## Small molecules in serum of gallstone patients with the Liver Qi Stagnation syndrome, positive-ion LC-MS

Serum was taken from adults with gallstone disease (cholelithiasis) whom traditional Chinese medicine practitioners classed as having the 'Liver Depression and Qi Stagnation' syndrome. Such syndromes are diagnostic patterns assigned from symptoms, tongue and pulse, not from laboratory measurements. Methanol extracts were profiled by untargeted reversed-phase LC with Orbitrap mass spectrometry in positive ion mode.

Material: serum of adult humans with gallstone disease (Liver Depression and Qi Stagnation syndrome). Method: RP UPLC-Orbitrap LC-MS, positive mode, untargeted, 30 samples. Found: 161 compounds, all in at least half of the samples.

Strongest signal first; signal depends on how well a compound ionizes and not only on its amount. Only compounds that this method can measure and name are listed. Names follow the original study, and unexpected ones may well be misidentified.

rank	metabolite	found_in
1	Leucine or Isoleucine	30/30
2	LPC 16:0	30/30
3	Carnitine	30/30
4	Betaine	30/30
5	Choline	30/30
6	LPC 18:1	30/30
7	Creatine	30/30
8	5-Aminovaleric acid betaine	30/30
9	Proline betaine	30/30
10	Tryptophan betaine	30/30
11	4-Trimethylammoniobutanoic acid	30/30
12	N-(3-Acetamidopropyl)pyrrolidin-2-one	30/30
13	CAR 10:0	30/30
14	CAR 4:0	30/30
15	Kynurenine	30/30
16	Octadecanamide	30/30
17	LPC 20:3	30/30
18	CAR 5:0	30/30
19	CAR 8:0	30/30
20	CAR 18:2	30/30
21	Leu-Phe	30/30
22	Asp-Phe	30/30
23	CAR 18:1	30/30
24	Inosine	30/30
25	Oleamide	30/30
26	Linoleamide	30/30
27	LPE 16:0	30/30
28	Palmitamide	30/30
29	CAR 16:0	30/30
30	LPC 17:0	30/30
31	Trimethylamine N-oxide	30/30
32	S1P	30/30
33	LPE 18:0	30/30
34	Serotonin	30/30
35	CAR 6:0	30/30
36	7-Methylguanine	30/30
37	CAR 13:0	30/30
38	gamma-Glutamylleucine	30/30
39	Cortisol	30/30
40	Pyroglutamine	30/30
41	LPE 18:1	30/30
42	Indoleacetic acid	30/30
43	Piperine	30/30
44	Urea	30/30
45	Glycyl-Phenylalanine	30/30
46	N6,N6,N6-Trimethyllysine	30/30
47	CAR 10:1	30/30
48	Caffeine	30/30
49	Phe-Ser	30/30
50	Phe-Trp	30/30
51	N1-Acetylspermidine or N8-Acetylspermidine	30/30
52	LPC 22:5	30/30
53	CAR 16:1	30/30
54	Nicotinamide	30/30
55	gamma-Glutamylvaline	30/30
56	Uridine or Pseudouridine	30/30
57	LPE 20:4	30/30
58	LPC 20:2	30/30
59	1-Methylinosine	30/30
60	gamma-Glutamylalanine	30/30
61	Ile-Val	30/30
62	1-Methyladenosine	30/30
63	Homoarginine	30/30
64	CAR 18:0	30/30
65	LPE 22:6	30/30
66	2-Aminooctanoic acid	30/30
67	LPE P-16:0	30/30
68	CAR 5:0;O	30/30
69	Methylimidazoleacetic acid	30/30
70	His-Trp	30/30
71	5'-Methylthioadenosine	30/30
72	2-Aminoheptanoic acid	30/30
73	Urocanic acid	30/30
74	Theophylline	30/30
75	Homostachydrine	30/30
76	gamma-Glutamylmethionine	30/30
77	CAR 9:0	30/30
78	CAR 11:0	30/30
79	CAR 5:1	30/30
80	Methionine sulfoxide	30/30
81	gamma-Glutamyltyrosine	30/30
82	LPE P-18:0	30/30
83	Dihydrothymine	30/30
84	LPC 20:1	30/30
85	Spermidine	30/30
86	Sphinganine 1-phosphate	30/30
87	CAR 18:3	30/30
88	4-Acetamidobutanoic acid	30/30
89	1-Methylnicotinamide	30/30
90	Biliverdin	30/30
91	LPC 22:4	30/30
92	gamma-Glutamylisoleucine	30/30
93	1-Pyrroline-5-carboxylic acid	30/30
94	Theobromine	30/30
95	LPE P-18:1	30/30
96	Indole-3-carboxaldehyde	30/30
97	2-Amino-5-methylhexanoic acid	30/30
98	Pantothenol	30/30
99	Asp-Ile	30/30
100	S-Methylmethionine	30/30
101	N-alpha-Acetylarginine	30/30
102	CAR 6:0;O2	30/30
103	N2,N2-Dimethylguanosine	30/30
104	3-Methoxytyrosine	30/30
105	1-Methylguanosine	30/30
106	Sphingosine	30/30
107	Phenylalanyl-glutamic acid	30/30
108	N2-Methylguanine	30/30
109	N6-Methyllysine	30/30
110	Pro-Hyp	30/30
111	Trp-Glu	30/30
112	Ser-Tyr	30/30
113	CAR 20:2	30/30
114	CAR 20:1	30/30
115	CAR 6:1	30/30
116	2-Aminonicotinic acid	30/30
117	Val-Leu	30/30
118	Glu-Trp	30/30
119	gamma-Glutamylthreonine	30/30
120	Porphobilinogen	30/30
121	2-Methylguanosine	30/30
122	Leucyl-Glycine	30/30
123	Leu-Pro	30/30
124	Adenosine	30/30
125	Ser-Leu	30/30
126	3-Hydroxy-N6,N6,N6-trimethyllysine	30/30
127	3-Amino-2-piperidone	30/30
128	4-Guanidinobutanoic acid	30/30
129	Aspartyl-Leucine	30/30
130	S-Methylcysteine	30/30
131	Prolinamide	30/30
132	N-Acetylornithine	30/30
133	Spermine	30/30
134	Gly-Glu	30/30
135	Stearoylethanolamide	30/30
136	Isoleucyl-Glycine	30/30
137	CAR 4:1	30/30
138	Phe-Gly	30/30
139	Quinolinic acid	30/30
140	N-Acetyltryptophan	30/30
141	Ile-Pro	30/30
142	Trigonelline	30/30
143	LPE 22:5	30/30
144	gamma-Glutamylglutamic acid	30/30
145	N-Acetylphenylalanine	30/30
146	Isoleucyl-Phenylalanine	30/30
147	CAR 20:0	30/30
148	LPE 20:3	30/30
149	CAR 5:0;O2	30/30
150	5-Hydroxyindoleacetic acid	30/30
151	2-Oxoarginine	30/30
152	Gly-Leu	30/30
153	Cytidine	30/30
154	2-Pyrrolidinone	30/30
155	LPC 20:0	30/30
156	Ile-Ile	30/30
157	Ser-Phe	30/30
158	Tyr-Glu	30/30
159	Gly-Ile	30/30
160	Methionine sulfone	29/30
161	N-Acetylasparagine	30/30

As in most serum, leucine or isoleucine, lysophosphatidylcholine 16:0, carnitine, betaine and choline dominate the signal. Acylcarnitines, lysophosphatidylethanolamines and many short dipeptides are frequent among the smaller signals.